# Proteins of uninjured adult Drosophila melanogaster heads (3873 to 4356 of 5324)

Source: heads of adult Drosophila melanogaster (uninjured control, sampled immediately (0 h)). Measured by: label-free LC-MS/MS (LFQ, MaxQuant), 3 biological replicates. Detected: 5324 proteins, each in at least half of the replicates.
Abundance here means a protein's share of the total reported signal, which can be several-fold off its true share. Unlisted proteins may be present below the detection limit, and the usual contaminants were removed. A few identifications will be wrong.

  Gbp – IP05665p; 7.2 ppm
  cv-c – Crossveinless c, isoform A; 7.2 ppm
  CG32409 – Ribosome biogenesis regulatory protein; 7.2 ppm
  Oct-TyrR – Tyramine/octopamine receptor; 7.2 ppm
  Top3beta – DNA topoisomerase 3-beta; 7.2 ppm
  Obp49a – GH25962p; 7.2 ppm
  Muc91C – Mucin 91C, isoform B; 7.1 ppm
  kri – Krishah, isoform A; 7.1 ppm
  NaCP60E – Sodium channel protein 60E; 7.1 ppm
  Tsp39D – Tetraspanin; 7.1 ppm
  anon-WO0118547.426 – LD38634p; 7.1 ppm
  CG14408-RA – Uncharacterized protein, isoform A; 7.1 ppm
  HDC10856 – HDC10856; 7.1 ppm
  CG9752 – Queuosine salvage protein; 7.1 ppm
  Dmel\CG8032 – CG8032, isoform A; 7.1 ppm
  CG8468 – CG8468, isoform A; 7.1 ppm
  Dmel\CG8323 – RE38146p; 7.1 ppm
  Rrp42 – Ribosomal RNA-processing protein 42; 7 ppm
  dyl – Dusky-like, isoform A; 7 ppm
  Dmel\CG13062 – MIP11526p; 7 ppm
  PIG-O – GPI ethanolamine phosphate transferase 3, catalytic subunit; 7 ppm
  e(r) – Protein enhancer of rudimentary; 7 ppm
  ytr – U4/U6.U5 small nuclear ribonucleoprotein 27 kDa protein; 7 ppm
  7B2 – Neuroendocrine protein 7B2; 7 ppm
  Trim9 – E3 ubiquitin-protein ligase TRIM9; 7 ppm
  mRpS11 – Mitochondrial ribosomal protein S11; 7 ppm
  Dmel\CG13047 – Cuticle protein 16.5; 7 ppm
  alpha-Man-Ib – alpha-1,2-Mannosidase; 7 ppm
  Dmel\CG3862 – RCC1-like domain-containing protein; 7 ppm
  Tsp42El – Tetraspanin; 7 ppm
  Bulli – Regulator of MON1-CCZ1 complex; 7 ppm
  Tcs5 – non-specific serine/threonine protein kinase; 7 ppm
  Pgant5 – Polypeptide N-acetylgalactosaminyltransferase 5; 7 ppm
  Dmel\CG18178 – GH03795p; 7 ppm
  jagn – Protein jagunal; 7 ppm
  dyn-p25 – Dynactin 5, p25 subunit; 6.9 ppm
  Alg9 – Alpha-1,2-mannosyltransferase Alg9; 6.9 ppm
  v – Tryptophan 2,3-dioxygenase; 6.9 ppm
  itp – Ion transport peptide; 6.9 ppm
  Lcp65Ad – Cuticle protein LCP65Ad; 6.9 ppm
  Rrp45 – Exosome complex component RRP45; 6.9 ppm
  Nmda1 – GH12715p; 6.9 ppm
  Ssdp – Sequence-specific single-stranded DNA-binding protein, isoform A; 6.9 ppm
  CG10353-RD – Anoctamin; 6.9 ppm
  CG13890 – Dodecenoyl-CoA delta-isomerase; 6.9 ppm
  Unr – RNA-binding protein Unr; 6.9 ppm
  l(2)k05819 – Lethal (2) k05819, isoform C; 6.9 ppm
  Tmem126 – Transmembrane protein 126; 6.8 ppm
  Dmel\CG17597 – propanoyl-CoA C-acyltransferase; 6.8 ppm
  NdufAF1 – Complex I intermediate-associated protein 30, mitochondrial; 6.8 ppm
  kumpel – Kin of rumpel, isoform C; 6.8 ppm
  Lst8 – Protein LST8 homolog; 6.8 ppm
  spag – RNA polymerase II-associated protein 3; 6.8 ppm
  Kaz – E3 ubiquitin-protein transferase MAEA; 6.8 ppm
  Cen – Centrocortin, isoform A; 6.8 ppm
  Rab30 – Ras-related protein Rab-30; 6.8 ppm
  Tim14 – Mitochondrial import inner membrane translocase subunit TIM14; 6.8 ppm
  Secp43 – tRNA selenocysteine-associated protein 1; 6.8 ppm
  Dmel\CG8545 – LD11307p; 6.8 ppm
  Cog3 – Conserved oligomeric Golgi complex subunit 3; 6.7 ppm
  Dmel\CG13917 – GH15728p; 6.7 ppm
  BuGZ – Bub3 interacting GLEBS and zinc finger domain protein, isoform G; 6.7 ppm
  Vps53 – Vacuolar protein sorting-associated protein 53 homolog; 6.7 ppm
  CG1889-RB – CG1889, isoform A; 6.7 ppm
  Rrp46 – GM01970p; 6.7 ppm
  CG6340 – CG6340, isoform B; 6.7 ppm
  Gug – GRUNGE; 6.7 ppm
  Q1EC09 – U6 snRNA-associated Sm-like protein LSm7; 6.7 ppm
  Fis1 – Mitochondrial fission 1 protein; 6.7 ppm
  ZAP3 – ZAP3, isoform C; 6.7 ppm
  alpha-Man-IIa – Alpha-mannosidase 2; 6.7 ppm
  CG4662 – CG4662, isoform B; 6.7 ppm
  vls – Protein valois; 6.7 ppm
  Pi3K92E – PI-3 kinase; 6.7 ppm
  CG14435 – RING-type E3 ubiquitin transferase; 6.7 ppm
  Dpy-30L1 – Protein dpy-30 homolog; 6.7 ppm
  Kdsr – 3-dehydrosphinganine reductase; 6.7 ppm
  mTTF – Transcription termination factor, mitochondrial; 6.7 ppm
  CG4898-RF – IP16008p; 6.6 ppm
  Cul5 – Cullin 5; 6.6 ppm
  Dmel\CG14591 – RH09039p; 6.6 ppm
  PIG-S – Phosphatidylinositol glycan anchor biosynthesis, class S; 6.6 ppm
  Cyp4ac1 – Probable cytochrome P450 4ac1; 6.6 ppm
  CG18479 – protein-tyrosine-phosphatase; 6.6 ppm
  Pfdn2 – Probable prefoldin subunit 2; 6.6 ppm
  Gbs-76A – Glycogen-binding subunit 76A; 6.6 ppm
  Spx – Splicing factor 3B subunit 4; 6.6 ppm
  CG10188 – Cysts, isoform A; 6.6 ppm
  Slc25A46a – GH15472p; 6.6 ppm
  Dmel\CG5611 – CG5611, isoform A; 6.6 ppm
  CG6724 – Ribosome biogenesis protein WDR12 homolog; 6.6 ppm
  BcDNA:RH66629 – Peptidyl-prolyl cis-trans isomerase; 6.6 ppm
  CG5188-RA – Methionine aminopeptidase; 6.6 ppm
  Myo61F – Unconventional myosin IC; 6.6 ppm
  Suv3 – ATP-dependent RNA helicase SUV3 homolog, mitochondrial; 6.5 ppm
  HPS4 – RE07883p; 6.5 ppm
  Dmel\CG8646 – RE14504p; 6.5 ppm
  Hel89B-RB – SD05972p1; 6.5 ppm
  CG14523 – SD06570p; 6.5 ppm
  Epg5 – Ectopic P granules protein 5 homolog; 6.5 ppm
  CG18633 – FI03229p; 6.5 ppm
  Tmem208 – Transmembrane protein 208; 6.5 ppm
  Rich – Guanine nucleotide exchange factor subunit Rich; 6.5 ppm
  wake – Wide awake, isoform G; 6.5 ppm
  mRpL10 – Large ribosomal subunit protein uL10m; 6.5 ppm
  vtd – DNA repair protein Rad21; 6.5 ppm
  Usp8 – Ubiquitin carboxyl-terminal hydrolase; 6.5 ppm
  Aladin – Aladin; 6.5 ppm
  CG10097 – Fatty acyl-CoA reductase; 6.5 ppm
  Dmel\CG4998 – CG4998, isoform A; 6.5 ppm
  Pop2 – poly(A)-specific ribonuclease; 6.5 ppm
  CG12071-RA – MIP04344p; 6.5 ppm
  CG8525 – deoxyribose-phosphate aldolase; 6.5 ppm
  PF1 – PHD finger protein 12; 6.4 ppm
  PpV – Serine/threonine-protein phosphatase 6 catalytic subunit; 6.4 ppm
  Dmel\CG2519 – CG2519, isoform A; 6.4 ppm
  Trm7-32 – tRNA (cytidine(32)-2'-O)-methyltransferase; 6.4 ppm
  Tmem63 – Mechanosensitive cation channel Tmem63; 6.4 ppm
  CG4751 – MPN domain-containing protein CG4751; 6.4 ppm
  AC – Uncharacterized protein, isoform C; 6.4 ppm
  Dmel\CG11414 – RING-type E3 ubiquitin transferase; 6.4 ppm
  Dmel\CG31769 – RH26533p; 6.4 ppm
  Dmel\CG31937 – IP05441p; 6.4 ppm
  CG11935 – palmitoyl-protein hydrolase; 6.4 ppm
  Gns – SD21168p; 6.4 ppm
  CG10463 – tRNA-dihydrouridine(47) synthase; 6.4 ppm
  Dmel\CG17168 – RE68879p; 6.4 ppm
  Bdbt – Protein Bride of doubletime; 6.3 ppm
  RtGEF – Rho-type guanine nucleotide exchange factor, isoform G; 6.3 ppm
  Ccdc58 – Protein MIX23; 6.3 ppm
  CG6972-RA – CG6972, isoform A; 6.3 ppm
  Dmel\CG6962 – LD28817p; 6.3 ppm
  stai – Stathmin-1; 6.3 ppm
  BcDNA:HL04389 – Uncharacterized protein, isoform B; 6.3 ppm
  hui – CG10200; 6.3 ppm
  wmd – Serine-threonine kinase receptor-associated protein; 6.3 ppm
  Dmel\CG11679 – GM02445p; 6.3 ppm
  ncm – Pre-mRNA-splicing factor CWC22 homolog; 6.3 ppm
  BcDNA:RH31685 – FI20128p1; 6.2 ppm
  CG17211-RA – VWFC domain-containing protein; 6.2 ppm
  Clamp – Transcription factor Clamp; 6.2 ppm
  Tim8 – Mitochondrial import inner membrane translocase subunit Tim8; 6.2 ppm
  Bet3 – Trafficking protein particle complex subunit; 6.2 ppm
  Cpsf100 – Probable cleavage and polyadenylation specificity factor subunit 2; 6.2 ppm
  mRpL54 – Large ribosomal subunit protein mL54; 6.2 ppm
  Dmel\CG8460 – Chitinase domain-containing protein 1; 6.2 ppm
  CG17109-RA – N-acyl-aliphatic-L-amino acid amidohydrolase; 6.2 ppm
  Dmel\CG10877 – LP04613p; 6.2 ppm
  CG3511 – CG3511, isoform A; 6.2 ppm
  Ranbp16 – Ran-binding protein 16; 6.1 ppm
  mRpS25 – Small ribosomal subunit protein mS25; 6.1 ppm
  Adf1 – Transcription factor Adf-1; 6.1 ppm
  BcDNA:RE55111 – CG9922, isoform A; 6.1 ppm
  Dmel\CG8939 – Putative rRNA methyltransferase; 6.1 ppm
  CG3652 – Protein YIPF; 6.1 ppm
  Arl2 – ADP-ribosylation factor-like protein 2; 6.1 ppm
  CG1092 – HL02811p; 6.1 ppm
  SIDL – Trafficking protein particle complex subunit 10; 6.1 ppm
  HSP20 – NudC domain-containing protein 1; 6.1 ppm
  Pkcdelta – Non-specific serine/threonine protein kinase; 6.1 ppm
  mRRF1 – Ribosome-recycling factor, mitochondrial; 6.1 ppm
  Sym – Symplekin; 6.1 ppm
  Spn77Bc – GH21475p; 6.1 ppm
  CG34408-RA – Uncharacterized protein, isoform D; 6.1 ppm
  dop – Drop out, isoform A; 6.1 ppm
  Polr2G – DNA-directed RNA polymerase II subunit RPB7; 6.1 ppm
  spir – Protein spire; 6.1 ppm
  pinta – Retinol-binding protein pinta; 6.1 ppm
  Oatp58Dc – Solute carrier organic anion transporter family member; 6.1 ppm
  CG13676 – Uncharacterized protein, isoform B; 6.1 ppm
  Acp53C14b – ACP53C14B; 6.1 ppm
  Cpsf73 – Cleavage and polyadenylation specificity factor 73; 6.1 ppm
  CG17202 – c-Myc-binding protein homolog; 6.1 ppm
  LD45253 – GEO11246p1; 6 ppm
  Dlg5 – Discs large 5, isoform D; 6 ppm
  Tmlh – Trimethyllysine dioxygenase, mitochondrial; 6 ppm
  Dmel\CG6834 – FI23918p1; 6 ppm
  m – Miniature; 6 ppm
  A4UZI0 – Kinesin heavy chain 73, isoform C; 6 ppm
  Pss – Phosphatidylserine synthase; 6 ppm
  ImpL2 – Neural/ectodermal development factor IMP-L2; 6 ppm
  CG9286 – Protein BCCIP homolog; 6 ppm
  CG5890-RA – CG5890, isoform A; 6 ppm
  l(2)09851 – Lethal (2) 09851, isoform A; 6 ppm
  CYC4 – RING-type E3 ubiquitin transferase; 6 ppm
  CG6693 – J domain-containing protein CG6693; 6 ppm
  Dmel\CG13606 – Uncharacterized protein, isoform C; 6 ppm
  Alas – 5-aminolevulinate synthase; 6 ppm
  l(1)G0020 – RNA cytidine acetyltransferase; 5.9 ppm
  Dmel\CG4957 – Transcriptional regulatory protein; 5.9 ppm
  Taf4 – Transcription initiation factor TFIID subunit 4; 5.9 ppm
  Vrp1 – Verprolin 1, isoform I; 5.9 ppm
  CG18787 – Nucleoporin NUP42; 5.9 ppm
  mRpL12 – CG5012; 5.9 ppm
  bon – Bonus, isoform C; 5.9 ppm
  CG13013 – GH04692p; 5.9 ppm
  IKKbeta – Inhibitor of nuclear factor kappa-B kinase subunit beta; 5.9 ppm
  Dmel\CG42376 – GH09380p1; 5.9 ppm
  alpha-Est1 – Alpha-Esterase-1; 5.9 ppm
  pck – EG:80H7.2 protein; 5.9 ppm
  CT24308 – CG8129, isoform B; 5.9 ppm
  CG16790 – U6 snRNA phosphodiesterase 1; 5.8 ppm
  CG10624 – LD29359p; 5.8 ppm
  Gos28 – Golgi SNAP receptor complex member 1; 5.8 ppm
  na – Alpha1U protein; 5.8 ppm
  CG7990 – Post-GPI attachment to proteins factor 2-like; 5.8 ppm
  cyp33 – Peptidyl-prolyl cis-trans isomerase E; 5.8 ppm
  CG15210-RA – Uncharacterized protein; 5.8 ppm
  Ndc1 – Nucleoporin Ndc1; 5.8 ppm
  Dmel\CG2794 – Carbohydrate kinase PfkB domain-containing protein; 5.8 ppm
  Ibf2 – Insulator binding factor 2; 5.8 ppm
  PheRS-m – Probable phenylalanine--tRNA ligase, mitochondrial; 5.8 ppm
  AIMP3 – AaRS-interacting multifunctional protein 3; 5.8 ppm
  EG:BACR25B3.6 – EG:BACR25B3.6 protein; 5.8 ppm
  pds5 – Pds5, isoform A; 5.8 ppm
  tamo – Protein tamozhennic; 5.8 ppm
  usp – Protein ultraspiracle; 5.7 ppm
  CG1161 – Uncharacterized protein CG1161; 5.7 ppm
  mRpL11 – Large ribosomal subunit protein uL11m; 5.7 ppm
  IntS11 – Integrator complex subunit 11; 5.7 ppm
  mino – MIP21506p; 5.7 ppm
  CG6153 – PITH domain-containing protein CG6153; 5.7 ppm
  L; 5.7 ppm
  Dmel\CG6435 – lysozyme; 5.7 ppm
  BcDNA.GH11023 – CG7927, isoform B; 5.7 ppm
  mRpL17 – Large ribosomal subunit protein bL17m; 5.7 ppm
  Dmel\CG8516 – Uncharacterized protein; 5.7 ppm
  Gtpbp1 – GTP-binding protein 1; 5.7 ppm
  holn1 – CD2 antigen cytoplasmic tail-binding protein 2 homolog; 5.7 ppm
  EndoU – Uridylate-specific endoribonuclease EndoU; 5.7 ppm
  Dmel\CG2310 – CG2310, isoform A; 5.7 ppm
  Wdr20 – WD repeat-containing protein 20 homolog; 5.7 ppm
  Dmel\CG5783 – GH05617p; 5.7 ppm
  Tbc1d15-17 – TBC1 domain family member 15; 5.6 ppm
  hrg – Poly(A) polymerase; 5.6 ppm
  Dhfr – Dihydrofolate reductase; 5.6 ppm
  prp17; 5.6 ppm
  mRpS28 – RH13070p; 5.6 ppm
  CG1657 – Receptor-mediated endocytosis protein 6 homolog; 5.6 ppm
  CG4716 – CG4716, isoform A; 5.6 ppm
  Deaf1 – Deformed epidermal autoregulatory factor 1; 5.6 ppm
  thoc5 – THO complex subunit 5; 5.6 ppm
  crn – Protein crooked neck; 5.6 ppm
  CenB1A – Centaurin beta 1A, isoform A; 5.6 ppm
  HP1c – Heterochromatin protein 1c; 5.6 ppm
  Nepl16 – FI20018p1; 5.6 ppm
  Dmel\CG17928 – Cytochrome b5-related protein; 5.6 ppm
  mAChR-B – Muscarinic acetylcholine Receptor, B-type, isoform A; 5.6 ppm
  Ms – Dromyosuppressin; 5.6 ppm
  Cyp6a21 – Probable cytochrome P450 6a21; 5.6 ppm
  Acyp2 – Acylphosphatase-2; 5.5 ppm
  Evi5 – Ecotropic viral integration site 5 ortholog; 5.5 ppm
  Dmel\CG14285 – Uncharacterized protein; 5.5 ppm
  Dmel\CG7878 – RNA helicase; 5.5 ppm
  Dmel\CG7272 – Sugar transporter SWEET; 5.5 ppm
  RhoGAP71E – Rho GTPase activating protein at 71E, isoform C; 5.5 ppm
  rumi – O-glucosyltransferase rumi; 5.5 ppm
  lectin-29Ca – Lectin29Ca; 5.5 ppm
  Dmel\CG9578 – TIP41-like protein; 5.5 ppm
  NiPp1 – Nuclear inhibitor of protein phosphatase 1; 5.5 ppm
  CG6959-RA – CG6959, isoform A; 5.5 ppm
  Dmel\CG12121 – RE59932p; 5.4 ppm
  Dmel\CG7289 – LD12115p; 5.4 ppm
  Mettl3 – N(6)-adenosine-methyltransferase MT-A70-like protein; 5.4 ppm
  CG8180 – CG8180, isoform B; 5.4 ppm
  Porin2 – GH26960p; 5.4 ppm
  Rcd-1 – CCR4-NOT transcription complex subunit 9; 5.4 ppm
  mRpS7 – Small ribosomal subunit protein uS7m; 5.4 ppm
  CYLD – ubiquitinyl hydrolase 1; 5.4 ppm
  BcDNA.GH04978 – CG7028, isoform D; 5.4 ppm
  capu – AT04667p; 5.4 ppm
  Dmel\CG5913 – Protein FAM98B; 5.4 ppm
  HADC[CG6746] – Very-long-chain (3R)-3-hydroxyacyl-CoA dehydratase; 5.4 ppm
  scro – Scarecrow, isoform F; 5.4 ppm
  Dmel\CG34253 – Uncharacterized protein; 5.4 ppm
  Cog2 – Conserved oligomeric Golgi complex subunit 2; 5.4 ppm
  CG4564 – Uncharacterized protein, isoform I; 5.3 ppm
  Cyp6d4 – Probable cytochrome P450 6d4; 5.3 ppm
  CG4827-RA – MIP06385p; 5.3 ppm
  Cox11 – Cytochrome c oxidase assembly protein COX11, mitochondrial; 5.3 ppm
  Dmel\CG13048 – Uncharacterized protein, isoform A; 5.3 ppm
  hth – Homeobox protein homothorax; 5.3 ppm
  CG4887-RA – CG4887, isoform A; 5.3 ppm
  kek4 – KEKKON4; 5.3 ppm
  GatA – Glutamyl-tRNA(Gln) amidotransferase subunit A, mitochondrial; 5.3 ppm
  Rrp5 – rRNA biogenesis protein RRP5; 5.3 ppm
  CG31738 – RE04201p; 5.3 ppm
  Crz – Pro-corazonin; 5.3 ppm
  CG10265 – RE23651p; 5.3 ppm
  CG31821 – Carboxypeptidase; 5.3 ppm
  SmydA-1 – GH11294p; 5.3 ppm
  CG15891-RA – Uncharacterized protein, isoform A; 5.2 ppm
  Dmel\CG14130 – IP06473p; 5.2 ppm
  Fmo-1 – Flavin-containing monooxygenase; 5.2 ppm
  Rab9 – small monomeric GTPase; 5.2 ppm
  Usp2 – Ubiquitin carboxyl-terminal hydrolase Usp2; 5.2 ppm
  Dmel\CG14544 – tRNA (adenine(58)-N(1))-methyltransferase catalytic subunit TRMT61A; 5.2 ppm
  Dmel\CG15141 – LD24839p; 5.2 ppm
  ProRS-m – Probable proline--tRNA ligase, mitochondrial; 5.2 ppm
  Vps13D – Intermembrane lipid transfer protein Vps13D; 5.2 ppm
  Ppt2 – Lysosomal thioesterase PPT2 homolog; 5.2 ppm
  CG1847 – CG1847, isoform A; 5.2 ppm
  Dmel\CG10907 – Spliceosome-associated protein CWC27 homolog; 5.2 ppm
  pch2 – LD24646p; 5.2 ppm
  Dmel\CG33054 – ADP-ribose glycohydrolase OARD1; 5.2 ppm
  Prx5-RA – CG7215, isoform A; 5.2 ppm
  Cyp4d2 – Cytochrome P450 4d2; 5.2 ppm
  RPA2 – CG9273 protein; 5.2 ppm
  CG12466 – GH12380p; 5.2 ppm
  sff – Sugar-free frosting, isoform B; 5.2 ppm
  Dmel\CG5346 – FI07970p; 5.2 ppm
  Acbp-Ank – Acyl-CoA-binding domain-containing protein 6; 5.2 ppm
  PGAP5 – Metallophosphoesterase 1 homolog; 5.2 ppm
  RN-tre – Related to the N terminus of tre oncogene, isoform F; 5.2 ppm
  CG9444-RA – CG9444, isoform A; 5.2 ppm
  scaf6 – LD21442p; 5.1 ppm
  Ric – RIC (Ras which interacts with Calmodulin); 5.1 ppm
  EG:100G10.1 – EG:100G10.1 protein; 5.1 ppm
  tst – LD23303p; 5.1 ppm
  Q9TVM9 – EG:67A9.1 protein; 5.1 ppm
  Vago – Protein Vago; 5.1 ppm
  csul – Protein arginine N-methyltransferase 5; 5.1 ppm
  Art8 – Arginine methyltransferase 8; 5.1 ppm
  Sec20 – CG2023, isoform A; 5.1 ppm
  BRD7; 5.1 ppm
  CG4593 – Coiled-coil domain-containing protein 25; 5.1 ppm
  Tim10 – Mitochondrial import inner membrane translocase subunit Tim10; 5.1 ppm
  TTLL12 – LD38689p; 5.1 ppm
  CG33521 – Uncharacterized protein, isoform C; 5.1 ppm
  BEST:LP06294 – CG3168, isoform A; 5 ppm
  NimB4 – GH23407p; 5 ppm
  Dmel\CG5381 – CG5381, isoform D; 5 ppm
  HP5 – Heterochromatin protein 5, isoform B; 5 ppm
  Tmep – IP17403p; 5 ppm
  FER – Tyrosine-protein kinase Fer; 5 ppm
  Cep97 – Centrosomal protein 97kDa, isoform B; 5 ppm
  Alg7 – UDP-N-acetylglucosamine--dolichyl-phosphate N-acetylglucosaminephosphotransferase; 5 ppm
  VhaM9.7-b – V-type proton ATPase subunit; 5 ppm
  Ero1L – Ero1-like protein; 5 ppm
  Cpr65Ax1 – Cuticular protein 65Ax1; 5 ppm
  l(2)k01209 – Uridine kinase; 5 ppm
  jigr1 – Jing interacting gene regulatory 1, isoform A; 5 ppm
  nuf – LD08622p; 5 ppm
  nero – Deoxyhypusine hydroxylase; 5 ppm
  CG17189 – IP09938p; 4.9 ppm
  Dmel\CG30373 – GEO08456p1; 4.9 ppm
  CG6006 – SD04753p; 4.9 ppm
  Lapsyn – GH22922p; 4.9 ppm
  Dmel\CG3803 – RE54691p; 4.9 ppm
  CG14372-RB – RT01315p; 4.9 ppm
  Coq4 – Ubiquinone biosynthesis protein COQ4 homolog, mitochondrial; 4.9 ppm
  Dmel\CG13314 – IP05455p; 4.9 ppm
  Dmel\CG9596 – tRNA (adenine(58)-N(1))-methyltransferase non-catalytic subunit TRM6; 4.9 ppm
  CG13657 – RE66124p; 4.9 ppm
  SerRS-m – serine--tRNA ligase; 4.9 ppm
  Dmel\CG1951 – LD39455p; 4.9 ppm
  BcDNA:LP08817 – Juvenile hormone binding protein 6, isoform C; 4.9 ppm
  Vps36 – Vacuolar protein-sorting-associated protein 36; 4.9 ppm
  CG13743 – Putative sodium-coupled neutral amino acid transporter 11; 4.9 ppm
  Mlf – Myeloid leukemia factor; 4.9 ppm
  mRpL46 – Mitochondrial ribosomal protein L46; 4.9 ppm
  SamDC – S-adenosylmethionine decarboxylase proenzyme; 4.9 ppm
  Rga – Regulator of gene activity; 4.8 ppm
  Xport – Exit protein of rhodopsin and TRP A; 4.8 ppm
  yki – Transcriptional coactivator yorkie; 4.8 ppm
  yellow-d – GH20107p; 4.8 ppm
  Frq2 – Frequenin-2; 4.8 ppm
  PMP34 – Peroxisomal membrane protein 34, isoform A; 4.8 ppm
  l(3)72Dp – Gamma-glutamyl hydrolase; 4.8 ppm
  CG10082 – Kinase; 4.8 ppm
  cpt – CG7149, isoform A; 4.8 ppm
  La2 – La autoantigen-like 2; 4.8 ppm
  gukh – GUK-holder, isoform E; 4.8 ppm
  BcDNA:RE27850 – Uncharacterized protein, isoform B; 4.8 ppm
  Tango9 – LP09696p; 4.8 ppm
  Yif1 – Protein YIF1; 4.8 ppm
  IntS3 – Integrator complex subunit 3; 4.8 ppm
  CG15250 – RE65233p; 4.8 ppm
  ph-p – Polyhomeotic-proximal chromatin protein; 4.8 ppm
  Ubc2 – Ubiquitin-conjugating enzyme E2-24 kDa; 4.8 ppm
  MED17 – Mediator of RNA polymerase II transcription subunit 17; 4.8 ppm
  TfIIEalpha – General transcription factor IIE subunit 1; 4.8 ppm
  inaF-C – GEO11103p1; 4.8 ppm
  Hsp67Ba – Heat shock protein 67B1; 4.8 ppm
  CG7852-RC – Pinstripe, isoform A; 4.8 ppm
  BcDNA:SD10385 – Solute carrier family 66 member 2; 4.8 ppm
  Dmel\CG12404 – Protein YIPF; 4.8 ppm
  Eaat2 – Amino acid transporter; 4.7 ppm
  Cpr60D – Cuticular protein 60D, isoform A; 4.7 ppm
  Had2 – Beta hydroxy acid dehydrogenase 2; 4.7 ppm
  CG2698 – CG2698, isoform I; 4.7 ppm
  Dmel\CG7488 – GTPase Era, mitochondrial; 4.7 ppm
  Dmel\CG16812 – LD36945p; 4.7 ppm
  cg9346 – U2 snRNP-associated SURP motif-containing protein; 4.7 ppm
  CG2811 – Putative gamma-glutamylcyclotransferase CG2811; 4.7 ppm
  fab1 – Putative 1-phosphatidylinositol 3-phosphate 5-kinase; 4.7 ppm
  Dmel\CG15890 – FI18259p1; 4.7 ppm
  peng – Protein penguin; 4.7 ppm
  CG17883 – Uncharacterized protein, isoform D; 4.7 ppm
  CG8786-RC – CG8786, isoform C; 4.7 ppm
  Ziz – Zizimin, isoform I; 4.7 ppm
  Rpb8 – DNA-directed RNA polymerases I, II, and III subunit RPABC3; 4.7 ppm
  Ythdc1 – YTH domain-containing protein 1; 4.7 ppm
  AhcyL2 – Adenosylhomocysteinase-like 2; 4.7 ppm
  Syx5 – Syntaxin-5; 4.7 ppm
  Mipp2 – Multiple inositol polyphosphate phosphatase 1; 4.7 ppm
  eIF2D – Ligatin; 4.7 ppm
  Lfg – AT21555p; 4.7 ppm
  CG2396 – RE25260p; 4.7 ppm
  mRpL42 – Mitochondrial ribosomal protein L42, isoform A; 4.7 ppm
  chas – Chascon, isoform D; 4.7 ppm
  BEST:GH06505 – UDP-glucuronosyltransferase; 4.6 ppm
  twz – BTB/POZ domain-containing protein Tiwaz; 4.6 ppm
  Dmel\CG33340 – AT20732p; 4.6 ppm
  gbb – Protein 60A; 4.6 ppm
  MFS14 – Putative inorganic phosphate cotransporter; 4.6 ppm
  Dmel\CG7900 – Amidase domain-containing protein; 4.6 ppm
  CG5021 – Uncharacterized Golgi apparatus membrane protein-like protein CG5021; 4.6 ppm
  Dmel\CG5612 – RH40246p; 4.6 ppm
  Dmel\CG3077 – CG3077, isoform B; 4.6 ppm
  Dmel\CG14450 – RE67859p; 4.6 ppm
  Bap170 – Brahma associated protein 170kD; 4.6 ppm
  CG1674-RB – MIP14952p; 4.6 ppm
  CG31746 – Dipeptidase; 4.6 ppm
  Rapgap1 – RE67551p; 4.6 ppm
  Zasp67 – Z band alternatively spliced PDZ-motif protein 67, isoform E; 4.5 ppm
  Dmel\CG9932 – CG9932, isoform C; 4.5 ppm
  Rel – Nuclear factor NF-kappa-B p110 subunit; 4.5 ppm
  EG:BACR7A4.12 – RE52086p; 4.5 ppm
  Dmel\CG7943 – CG7943, isoform A; 4.5 ppm
  egl – Egalitarian; 4.5 ppm
  ort – Histamine-gated chloride channel alpha1 subunit; 4.5 ppm
  mRpL55 – Large ribosomal subunit protein mL55; 4.5 ppm
  Ltn1 – E3 ubiquitin-protein ligase listerin; 4.5 ppm
  GluRIB – FI23905p1; 4.5 ppm
  Cpr76Bb – Cuticular protein 76Bb; 4.5 ppm
  Dmel\CG1890 – Tubulin-specific chaperone A; 4.5 ppm
  Dmel\CG11523 – GEO05133p1; 4.5 ppm
  HDAC4 – Histone deacetylase; 4.5 ppm
  Vps11 – Vacuolar protein sorting-associated protein 11 homolog; 4.5 ppm
  or – Adaptor protein complex AP-3 small chain sigma3; 4.5 ppm
  dome – Cytokine receptor; 4.5 ppm
  N – Neurogenic locus Notch protein; 4.5 ppm
  Rip11 – Rab11 interacting protein, isoform E; 4.4 ppm
  anon-WO0140519.40 – Uncharacterized protein, isoform B; 4.4 ppm
  BcDNA:GH19585 – GH19585p; 4.4 ppm
  EG:BACR7A4.15 – EG:BACR7A4.15 protein; 4.4 ppm
  Gnf1 – Replication factor C subunit 1; 4.4 ppm
  Dmel\CG9536 – CG9536, isoform A; 4.4 ppm
  wapl – Protein wings apart-like; 4.4 ppm
  Fgop2 – FGFR1 oncogene partner 2 homolog; 4.4 ppm
  Trm1 – tRNA (guanine(26)-N(2))-dimethyltransferase; 4.4 ppm
  Cog6 – Conserved oligomeric Golgi complex subunit 6; 4.4 ppm
  Dmel\CG14598 – RE40156p; 4.4 ppm
  fl(2)d – Pre-mRNA-splicing regulator female-lethal(2)D; 4.4 ppm
  tou – Toutatis, isoform G; 4.4 ppm
  Mvl – Protein Malvolio; 4.4 ppm
  Baldspot – Very long chain fatty acid elongase 6; 4.4 ppm
  Rab3-GAP – Rab3 GTPase-activating protein non-catalytic subunit; 4.4 ppm
  CG6739 – RE58902p; 4.4 ppm
  SCCRO – DCN1-like protein 1; 4.3 ppm
  Syx16 – Syntaxin 16; 4.3 ppm
  Octalpha2R – Alpha2-adrenergic-like octopamine receptor, isoform A; 4.3 ppm
  sktl – Phosphatidylinositol 4-phosphate 5-kinase type-1 sktl; 4.3 ppm
  BcDNA.GH06193 – CG6191, isoform C; 4.3 ppm
  nAChRalpha2 – Acetylcholine receptor subunit alpha-like 2; 4.3 ppm
  CG2016-RB – CG2016, isoform B; 4.3 ppm
  CAH9 – Carbonic anhydrase; 4.3 ppm
  Cf2 – Chorion transcription factor Cf2; 4.3 ppm
  fidipidine – Fidipidine; 4.3 ppm
  Dmel\CG3719 – EG:132E8.3 protein; 4.3 ppm
  CarT – Carcinine transporter; 4.3 ppm
  Setd3 – Actin-histidine N-methyltransferase; 4.3 ppm
  alpha-Est5 – Alpha esterase; 4.3 ppm
  DIP-delta – Dpr-interacting protein delta, isoform D; 4.3 ppm
  tko – Small ribosomal subunit protein uS12m; 4.3 ppm
  DIP-epsilon – Dpr-interacting protein epsilon; 4.3 ppm
  Prp38 – Pre-mRNA-splicing factor 38; 4.3 ppm
  Dscam4 – Down syndrome cell adhesion molecule 4, isoform I; 4.3 ppm
  CG14528 – Neprilysin-like 18; 4.3 ppm
  CG10214 – Probable oligoribonuclease; 4.3 ppm
  anon-WO0118547.182 – CG8671, isoform B; 4.3 ppm
  Kank – Kank, isoform G; 4.2 ppm
  morgue – GM10337p; 4.2 ppm